## SCO3290 (CD-NTase-associated protein 12/Pycsar effector protein TIR domain-containing protein), Streptomyces coelicolor

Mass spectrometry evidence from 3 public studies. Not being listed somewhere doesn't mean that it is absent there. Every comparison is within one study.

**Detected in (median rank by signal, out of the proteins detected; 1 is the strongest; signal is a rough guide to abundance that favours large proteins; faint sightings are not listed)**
- cultured cells [rank 600 of 2000 (2 studies, 20 to 1200)]

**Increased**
- mycelium of Streptomyces coelicolor M145 from batch fermentations; 41 h vs 29 h after inoculation (after vs before phosphate depletion): 19-fold (n=3)

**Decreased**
- mycelium of Streptomyces coelicolor M1152 from batch fermentations vs mycelium of Streptomyces coelicolor M145 from batch fermentations; M1152 vs M145 at 33 h after inoculation: quantified only in M145 33 h (n=3)
- Streptomyces coelicolor colonies grown on SFM agar; strain 2H1I vs wild type: 2.9-fold (n=3)
- Streptomyces coelicolor colonies grown on SFM agar; strain 8H1B vs wild type: 2-fold (n=3)
- Streptomyces coelicolor colonies grown on SFM agar; strain 9H1A vs wild type: 23-fold (n=3)
- Streptomyces coelicolor colonies grown on SFM agar; strain 9H1B vs wild type: 2.2-fold (n=3)